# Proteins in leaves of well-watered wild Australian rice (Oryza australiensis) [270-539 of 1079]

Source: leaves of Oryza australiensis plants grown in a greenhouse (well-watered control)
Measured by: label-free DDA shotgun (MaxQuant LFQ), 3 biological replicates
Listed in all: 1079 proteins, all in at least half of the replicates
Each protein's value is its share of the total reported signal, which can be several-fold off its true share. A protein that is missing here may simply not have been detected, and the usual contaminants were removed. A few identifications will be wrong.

rank	gene or accession	protein name	amount (ppm)	seen in
270	I1QRE4	monodehydroascorbate reductase (NADH)	430	3/3
271	MSRA4	Peptide methionine sulfoxide reductase A4, chloroplastic	430	3/3
272	Q10CA9	ADP-ribosylation factor	430	3/3
273	CLPC1	Chaperone protein ClpC1, chloroplastic	430	3/3
274	A0A0E0D6U9	Beta-glucosidase	430	3/3
275	A0A0E0M4A7	UTP--glucose-1-phosphate uridylyltransferase	420	3/3
276	OsI_06526	phosphoenolpyruvate carboxylase	420	3/3
277	A0A0E0CG97	Porphobilinogen deaminase, chloroplastic	420	3/3
278	RAF1	Rubisco accumulation factor 1, chloroplastic	420	3/3
279	LOC_Os03g34040	Ribosomal protein S5 containing protein, expressed	420	3/3
280	LOC_Os10g32348	Os10g0461100 protein	420	3/3
281	GF14F	14-3-3-like protein GF14-F	410	3/3
282	PAP2	Probable plastid-lipid-associated protein 2, chloroplastic	410	3/3
283	OsI_09127	Uncharacterized protein	410	3/3
284	A0A0E0MPS4	5-methyltetrahydropteroyltriglutamate--homocysteine S-methyltransferase	410	3/3
285	A0A0E0KW06	Oryzain alpha chain	400	3/3
286	CHLP	Geranylgeranyl diphosphate reductase, chloroplastic	400	3/3
287	I1NNJ0	LrgB-like family protein	400	3/3
288	CDSP32	Thioredoxin-like protein CDSP32, chloroplastic	400	3/3
289	DXR	1-deoxy-D-xylulose 5-phosphate reductoisomerase, chloroplastic	400	3/3
290	Os09g0438700	Chaperonin	400	3/3
291	G6PGH1	6-phosphogluconate dehydrogenase, decarboxylating 1	400	3/3
292	A0A0E0CUS5	glutathione transferase	400	3/3
293	PDX11	Probable pyridoxal 5'-phosphate synthase subunit PDX1.1	390	3/3
294	Os01g0866200	Histone H3.2	390	2/3
295	OsJ_12813	Obg-like ATPase 1	390	3/3
296	OSJNBa0036B21.4	Os04g0456700 protein	390	3/3
297	A0A0E0M9D9	Thylakoid lumenal 17.4 kDa protein, chloroplastic	390	3/3
298	A0A0E0D0K8	Superoxide dismutase	390	3/3
299	Os01g0348700	OSJNBa0029H02.21 protein	380	3/3
300	Os06g0136600	Os06g0136600 protein	380	3/3
301	Os05g0401100	UPF0603 protein Os05g0401100, chloroplastic	380	3/3
302	IPP	Soluble inorganic pyrophosphatase	380	3/3
303	I1Q368	Elongation factor 1-gamma	370	3/3
304	Os02g0110200	Os02g0110200 protein	370	3/3
305	Os09g0279500	Os09g0279500 protein	370	3/3
306	AGD2	Probable LL-diaminopimelate aminotransferase, chloroplastic	370	3/3
307	Os09g0327400	Glucose-6-phosphate 1-epimerase	370	3/3
308	RPL27	Large ribosomal subunit protein bL27c	370	3/3
309	OsI_38787	Thaumatin-like protein	370	3/3
310	A2X3G6	lactoylglutathione lyase	370	3/3
311	I1R4N7	Carboxyvinyl-carboxyphosphonate phosphorylmutase	370	3/3
312	I1R3G2	Translation elongation factor P/YeiP central domain-containing protein	360	3/3
313	ASR5	Abscisic stress-ripening protein 5	360	3/3
314	MSRB3	Peptide methionine sulfoxide reductase B3, chloroplastic	360	3/3
315	TIP2-2	Probable aquaporin TIP2-2	350	3/3
316	Os01g0180300	Os01g0180300 protein	350	3/3
317	A0A0D3HQM8	Non-specific lipid-transfer protein	350	3/3
318	SODA	Superoxide dismutase [Mn], mitochondrial	350	3/3
319	OsJ_14740	30S ribosomal protein S11, chloroplastic	350	3/3
320	OsJ_10596	Thioredoxin domain-containing protein	350	3/3
321	OsI_15722	glycine--tRNA ligase	340	3/3
322	Os02g0131300	ATP synthase	340	3/3
323	I1NNF9	2-hydroxyacyl-CoA lyase	340	3/3
324	DPE2	4-alpha-glucanotransferase DPE2	340	3/3
325	RAN2/RAN1	GTP-binding nuclear protein Ran-2	340	3/3
326	Os01g0654500	Isocitrate dehydrogenase	340	3/3
327	rps3	30S ribosomal protein S3, chloroplastic	330	3/3
328	LOC_Os11g18730	Beta-D-xylosidase	330	3/3
329	RPL9	Large ribosomal subunit protein uL6	330	3/3
330	RPS17	Small ribosomal subunit protein uS17c	330	3/3
331	Os06g0256500	Glucose-6-phosphate isomerase, cytosolic B	330	3/3
332	CARB	Carbamoyl phosphate synthase arginine-specific large chain, chloroplastic	330	3/3
333	A0A0E0ERD5	Chorismate-utilising enzyme C-terminal domain-containing protein	330	3/3
334	ADK-B	Adenylate kinase 4	330	3/3
335	Os08g0359000	Os08g0359000 protein	320	3/3
336	BIP1	Heat shock 70 kDa protein BIP1	320	3/3
337	RPS21	Small ribosomal subunit protein eS21	320	3/3
338	PPDK1	Pyruvate, phosphate dikinase 1, chloroplastic	320	3/3
339	A0A0E0JWP8	Peroxiredoxin	310	3/3
340	UAM1	UDP-arabinopyranose mutase 1	310	3/3
341	Os08g0191100	Putative aconitate hydratase, cytoplasmic	310	3/3
342	ndhM	NAD(P)H-quinone oxidoreductase subunit M, chloroplastic	310	3/3
343	OsI_18159	NAD(P)-binding domain-containing protein	310	3/3
344	VDAC5	Mitochondrial outer membrane protein porin 5	310	3/3
345	OJ1155_H10.28-1	Os09g0567366 protein	310	3/3
346	LOC_Os12g19394	Ribulose bisphosphate carboxylase small chain	300	3/3
347	OSJNBa0016A21.128-2	40S ribosomal protein S12	300	3/3
348	I1P1X1	Protein HHL1, chloroplastic	300	3/3
349	I1P7V2	Glutathione reductase	300	3/3
350	Os05g0150800	Os05g0150800 protein	300	3/3
351	OSJNBa0067E01.3	Putative thiamin biosynthesis protein	290	3/3
352	Os02g0699600	Os02g0699600 protein	290	3/3
353	Os04g0677500	Pyruvate kinase	290	3/3
354	A0A0E0E625	Delta-aminolevulinic acid dehydratase	280	3/3
355	LOC_Os12g38000	60S ribosomal protein L2	280	3/3
356	Os08g0562700	Puromycin-sensitive aminopeptidase	280	3/3
357	Q8SA35	Os01g0659200 protein	280	3/3
358	Os12g0104800/Os11g0104900	Clathrin heavy chain 2	280	3/3
359	GSTF2	Probable glutathione S-transferase GSTF2	280	3/3
360	A0A0E0JSG1	Fructose-bisphosphate aldolase	270	3/3
361	LOC_Os10g38710	Glutathione S-transferase GSTU6, putative, expressed	270	3/3
362	A0A0E0KC91	L-ascorbate peroxidase	270	3/3
363	A0A0E0LHB5	RRM domain-containing protein	270	3/3
364	OsI_04011	NAD(P)H dehydrogenase (quinone)	270	3/3
365	RPL11	Large ribosomal subunit protein uL5	270	3/3
366	I1PR17	RCK N-terminal domain-containing protein	260	3/3
367	RPS3A	Small ribosomal subunit protein eS1	260	3/3
368	B0LT90	Triosephosphate isomerase	260	3/3
369	B8ANT6	30S ribosomal protein S4, chloroplastic	260	3/3
370	A0A0E0EUN7	UTP--glucose-1-phosphate uridylyltransferase	260	3/3
371	OsI_29635	Uncharacterized protein	260	3/3
372	Os09g0258600	Os09g0258600 protein	260	3/3
373	A0A0E0JS47	PspA/IM30 family protein	260	3/3
374	LOC_Os10g17280	ATP synthase subunit gamma	260	3/3
375	A0A0E0JVA6	Large ribosomal subunit protein uL3c	260	3/3
376	O	Uncharacterized protein	250	3/3
377	OSJNBb0075K12.36	NAD(P)H-quinone oxidoreductase subunit J, chloroplastic	250	3/3
378	Q10AH9	Ankyrin repeat domain protein 2, putative, expressed	250	3/3
379	P0048D08.132	Os07g0516200 protein	250	3/3
380	NIA1	Nitrate reductase [NADH] 1	250	3/3
381	OSJNBb0081K01.9	60S ribosomal protein L13a-2, putative, expressed	250	3/3
382	A0A0E0C0Y7	CP12 domain-containing protein	250	3/3
383	A0A0E0L1N7	Uncharacterized protein	250	3/3
384	RPS15	Small ribosomal subunit protein uS19	240	3/3
385	SUS2	Sucrose synthase 2	240	3/3
386	OEP24	Outer envelope pore protein 24, chloroplastic	240	3/3
387	A0A0E0JZD2	diaminopimelate decarboxylase	240	3/3
388	LOC_Os03g27260	40S ribosomal protein S6	240	3/3
389	P0011H09.138	Os07g0630800 protein	240	3/3
390	LOC_Os10g21280	Ribulose bisphosphate carboxylase large chain, putative, expressed	240	3/3
391	OsI_12347	30S ribosomal protein S3, chloroplastic	240	3/3
392	I1QYE8	Protein disulfide-isomerase	240	3/3
393	TIC62	Protein TIC 62, chloroplastic	240	3/3
394	Os02g0621700	Succinate--CoA ligase [ADP-forming] subunit beta, mitochondrial	240	3/3
395	Os01g0180800	70 kDa heat shock protein	230	3/3
396	Q6K7A3	Os02g0469600 protein	230	3/3
397	GLN1-1	Glutamine synthetase cytosolic isozyme 1-1	230	3/3
398	Os01g0963400	Thioredoxin Y, chloroplastic	230	3/3
399	OsI_01081	aminodeoxychorismate lyase	230	3/3
400	Os06g0115500	60S ribosomal protein L13	230	3/3
401	A0A0E0K5B3	Peptidylprolyl isomerase	230	3/3
402	OsI_15938	GrpE protein homolog	230	3/3
403	OsI_30678	Rhodanese domain-containing protein	230	3/3
404	LOC_Os03g21370	Expressed protein	230	3/3
405	rps7-A	Small ribosomal subunit protein uS7cz/uS7cy	230	3/3
406	LOC_Os03g02960	Nascent polypeptide-associated complex alpha subunit, putative, expressed	230	3/3
407	rps19-A	Small ribosomal subunit protein uS19c	230	3/3
408	GSH1-1/GSH1-2	Glutamate--cysteine ligase A, chloroplastic	230	3/3
409	A0A0E0LPA6	Ferredoxin-dependent glutamate synthase, chloroplastic	220	3/3
410	I1Q4D8	Peptidylprolyl isomerase	220	3/3
411	eIF5a	Eukaryotic translation initiation factor 5A	220	3/3
412	LOC_Os12g38640	Expressed protein	220	3/3
413	LOC_Os03g17580	Os03g0284400 protein	220	3/3
414	I1PAL9	Probable glutamyl endopeptidase, chloroplastic	220	3/3
415	Os05g0541900	Os05g0541900 protein	220	3/3
416	Os04g0394200	OSJNBa0072K14.5 protein	220	3/3
417	A0A0E0L1Y7	Annexin	220	3/3
418	Os02g0830100	Os02g0830100 protein	220	3/3
419	Os02g0800000	CobW C-terminal domain-containing protein	220	3/3
420	GRXS7	Monothiol glutaredoxin-S7, chloroplastic	220	3/3
421	CRO1	Calreticulin	220	3/3
422	B8BAY9	Uncharacterized protein	220	3/3
423	rpl33	Large ribosomal subunit protein bL33c	220	3/3
424	TRX-X	Thioredoxin X, chloroplastic	210	3/3
425	OsI_08158	Uncharacterized protein	210	3/3
426	A2X7Q5	Uncharacterized protein	210	3/3
427	Os04g0605900	Os04g0605900 protein	210	3/3
428	Q8L6I1	Plasma membrane ATPase	210	3/3
429	Q0D6L9	Os07g0467200 protein	210	3/3
430	OsI_08616	ornithine carbamoyltransferase	210	3/3
431	Os02g0220500	Elongation factor 1-gamma 2	210	3/3
432	Os01g0805300	Os01g0805300 protein	210	3/3
433	RPL5A	Large ribosomal subunit protein uL18z	210	3/3
434	NP29	Elongation factor 1-beta	210	3/3
435	OsJ_13437	PGR5-like protein 1A, chloroplastic	210	3/3
436	RPL7A-2/RPL7A-1	Large ribosomal subunit protein eL8y	210	3/3
437	OsI_23569	3-hydroxyisobutyryl-CoA hydrolase	210	3/3
438	RAP	Aspartic proteinase	210	3/3
439	CHI	Chalcone--flavanone isomerase	210	3/3
440	P0047B08.9	Malate dehydrogenase	200	3/3
441	Q7X679	thioredoxin-dependent peroxiredoxin	200	3/3
442	A0A0E0KL05	Large ribosomal subunit protein uL18c	200	3/3
443	LOC_Os12g43600	Glycine-rich RNA-binding protein GRP1A, putative, expressed	200	3/3
444	OJ1754_E06.16	Ethylene-responsive small GTP-binding protein	200	3/3
445	LOC_Os12g14070	70 kDa heat shock protein	200	3/3
446	PEX11-1	Peroxisomal membrane protein 11-1	200	3/3
447	Os04g0435700	OSJNBa0006B20.1 protein	200	3/3
448	A0A0E0KD79	PH domain-containing protein	200	3/3
449	A0A0E0LDZ4	ATP synthase subunit O, mitochondrial	200	3/3
450	A3A8B8	Uncharacterized protein	200	3/3
451	LOC_Os03g15870	Large ribosomal subunit protein uL4c	200	3/3
452	I1NYG1	ADP,ATP carrier protein	200	3/3
453	SODCC2	Superoxide dismutase [Cu-Zn] 2	200	3/3
454	A0A0E0CJA7	Tr-type G domain-containing protein	200	3/3
455	OJ1754_E06.25	Heat shock cognate 70 kDa protein 2, putative, expressed	190	3/3
456	OSJNBa0057L21.3	Chloroplast chaperonin 10, putative, expressed	190	3/3
457	Os06g0531200	Os06g0531200 protein	190	3/3
458	P0582D05.112	Uncharacterized protein	190	3/3
459	I1Q048	Glutathione peroxidase	190	3/3
460	OsJ_26666	Uncharacterized protein	190	3/3
461	A0A0E0MIX2	Translation elongation factor P/YeiP central domain-containing protein	190	3/3
462	FBA1	Fructose-bisphosphate aldolase 1, cytoplasmic	190	3/3
463	A0A0E0MK85	Glutaredoxin domain-containing protein	190	3/3
464	A0A0E0JJQ1	NAD-dependent epimerase/dehydratase domain-containing protein	190	3/3
465	OsJ_13329	Uncharacterized protein	190	3/3
466	Os02g0562700	Gamma hydroxybutyrate dehydrogenase-like protein	190	3/3
467	R40C1	Ricin B-like lectin R40C1	190	3/3
468	TUBA	Tubulin alpha-2 chain	190	3/3
469	Os03g0337600	Uroporphyrinogen decarboxylase 2, chloroplastic	190	3/3
470	LOC_Os03g21940	Ribosomal protein L19	190	3/3
471	CRSH2	GTP diphosphokinase CRSH2, chloroplastic	180	3/3
472	I1P0E9	40S ribosomal protein S27	180	3/3
473	PSB28	Photosystem II reaction center PSB28 protein, chloroplastic	180	3/3
474	OSJNBa0071I20.6	40S ribosomal protein S20, putative, expressed	180	3/3
475	Q7XTI6	OSJNBa0020P07.18 protein	180	3/3
476	Q10QH0	Chloroplast 30S ribosomal protein S10	180	3/3
477	dip3	DIP3	180	2/3
478	OsJ_07573	Large ribosomal subunit protein eL14 domain-containing protein	180	3/3
479	remorin1	Putative remorin 1 protein	180	3/3
480	P0672D08.45	Uncharacterized protein P0672D08.45	180	3/3
481	Os08g0276100	Os08g0276100 protein	180	3/3
482	OsI_22272	fructokinase	180	3/3
483	I1NYT5	NAD(P)-binding domain-containing protein	180	3/3
484	I1P439	Pyruvate dehydrogenase E1 component subunit alpha	180	3/3
485	A0A0E0M3P0	Rhodanese domain-containing protein	180	3/3
486	PURA2	Adenylosuccinate synthetase 2, chloroplastic	170	3/3
487	HXK6	Hexokinase-6	170	3/3
488	OsI_00727	Uncharacterized protein	170	3/3
489	OSIGBa0096P03.7	2-oxoglutarate dehydrogenase, mitochondrial	170	3/3
490	CLPB2	Chaperone protein ClpB2, chloroplastic	170	2/3
491	I1PKM4	Isocitrate lyase	170	3/3
492	OsI_18157	Uncharacterized protein	170	2/3
493	A0A0E0D6K1	CBS domain-containing protein	170	3/3
494	APX2	L-ascorbate peroxidase 2, cytosolic	170	3/3
495	OJ1559_F09.109	Os07g0208000 protein	170	3/3
496	orf25	ATP synthase protein MI25	170	3/3
497	OsI_03360	threonine synthase	170	3/3
498	OSJNBa0094F01.24	ENT domain-containing protein	170	3/3
499	Os03g0827700	DEAD-box ATP-dependent RNA helicase 3, chloroplastic	170	3/3
500	TPT	Triose phosphate/phosphate translocator TPT, chloroplastic	170	3/3
501	A0A0E0LXX6	GST N-terminal domain-containing protein	170	3/3
502	CATB	Catalase isozyme B	160	3/3
503	Os01g0531500	Os01g0531500 protein	160	3/3
504	ndhF	NAD(P)H-quinone oxidoreductase subunit 5, chloroplastic	160	3/3
505	RPA	Phosphatase 2A regulatory A subunit	160	3/3
506	OsJ_15408	Isocitrate dehydrogenase	160	3/3
507	OsJ_25511	Xylose isomerase	160	2/3
508	Os07g0196200	Os07g0196200 protein	160	3/3
509	SC34	Large ribosomal subunit protein uL16z	160	3/3
510	I1PAF0	40S ribosomal protein S7	160	3/3
511	Os02g0194700	Lipoxygenase	160	3/3
512	ndhI	NAD(P)H-quinone oxidoreductase subunit I, chloroplastic	160	3/3
513	Os02g0818000	Putative brown planthopper susceptibility protein Hd002A	160	3/3
514	LOC_Os10g18340	Expressed protein	160	3/3
515	Os01g0233000	Salt stress root protein RS1	160	3/3
516	LOC_Os03g12020	50S ribosomal protein L15, chloroplast, putative, expressed	160	3/3
517	A0A0E0KR45	3-oxoacyl-[acyl-carrier-protein] synthase	160	3/3
518	Q7XIK5	Os04g0613600 protein	160	3/3
519	OsI_26387	isopentenyl-diphosphate Delta-isomerase	150	3/3
520	TRXH	Thioredoxin H1	150	3/3
521	TUBB5	Tubulin beta-5 chain	150	3/3
522	OsI_18348	Peroxidase	150	3/3
523	CPX	Oxygen-dependent coproporphyrinogen-III oxidase, chloroplastic	150	3/3
524	OsI_35637	Sucrose-phosphate synthase	150	3/3
525	frk1	Fructokinase 1	150	3/3
526	RPL30	Large ribosomal subunit protein eL30	150	3/3
527	SPP2	Sucrose-phosphatase 2	150	3/3
528	I1PP85	RRM domain-containing protein	150	3/3
529	A0A0E0MB51	Plastid lipid-associated protein/fibrillin conserved domain-containing protein	150	3/3
530	Os02g0638300	Os02g0638300 protein	150	3/3
531	P0401G10.21-1	NAD(P)H-quinone oxidoreductase subunit O, chloroplastic	150	3/3
532	OsJ_35359	4-coumarate--CoA ligase	150	3/3
533	I1QLD1	Peptidylprolyl isomerase	150	3/3
534	FRK2	Fructokinase-2	150	3/3
535	GATB	Glutamyl-tRNA(Gln) amidotransferase subunit B, chloroplastic/mitochondrial	150	3/3
536	PRXIIC	Peroxiredoxin-2C	150	3/3
537	Os05g0503300	Os05g0503300 protein	150	3/3
538	Os06g0486800	Formate dehydrogenase 1, mitochondrial	150	3/3
539	PBD1	Proteasome subunit beta type-2	150	3/3